# TG 14:0_14:0_16:1

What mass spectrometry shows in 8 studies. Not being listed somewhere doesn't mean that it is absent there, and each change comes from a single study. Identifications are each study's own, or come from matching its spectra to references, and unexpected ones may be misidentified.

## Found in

- 17CM98 cells (Canis lupus familiaris)  1 study
- Abram cells (Canis lupus familiaris)  1 study
- Angus cells (Canis lupus familiaris)  1 study
- Bliley cells (Canis lupus familiaris)  1 study
- C2 cells (Canis lupus familiaris)  1 study
- CML10C2 cells (Canis lupus familiaris)  1 study
- CML6M cells (Canis lupus familiaris)  1 study
- CMT12 cells (Canis lupus familiaris)  1 study
- CMT27 cells (Canis lupus familiaris)  1 study
- Cindy-HSA cells (Canis lupus familiaris)  1 study
- D17 cells (Canis lupus familiaris)  1 study
- DH82 cells (Canis lupus familiaris)  1 study
- Den-HSA cells (Canis lupus familiaris)  1 study
- Gracie cells (Canis lupus familiaris)  1 study
- HMPOS cells (Canis lupus familiaris)  1 study
- Jones cells (Canis lupus familiaris)  1 study
- McKinley cells (Canis lupus familiaris)  1 study
- Moresco cells (Canis lupus familiaris)  1 study
- Nike cells (Canis lupus familiaris)  1 study
- OS24 cells (Canis lupus familiaris)  1 study
- OSA8 cells (Canis lupus familiaris)  1 study
- PARKS cells (Canis lupus familiaris)  1 study
- STSA-1 cells (Canis lupus familiaris)  1 study
- Tyler1 cells (Canis lupus familiaris)  1 study
- Tyler2 cells (Canis lupus familiaris)  1 study
- Yamane cells (Canis lupus familiaris)  1 study
- head (Drosophila melanogaster)  1 study
- blood plasma (Homo sapiens)  1 study
- lung (Mus musculus)  1 study
- lung (Mus musculus with Mycobacterium tuberculosis)  1 study
- liver (Mus musculus)  1 study
- CD8+ T cells (Mus musculus)  1 study
- pancreatic cancer cells (Mus musculus)  1 study

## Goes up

- activated OT-I CD8+ T cells from mice expanded in culture | phosphoethanolamine (1 day) vs control medium | 1.8-fold (n=5)
- activated OT-I CD8+ T cells from mice expanded in culture | phosphoethanolamine (3 days) vs control medium | 2.1-fold (n=5)

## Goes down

- human MiaPaCa-2 pancreatic cancer cells | mFOLFIRINOX for 24 h vs vehicle | 2.3-fold (n=3)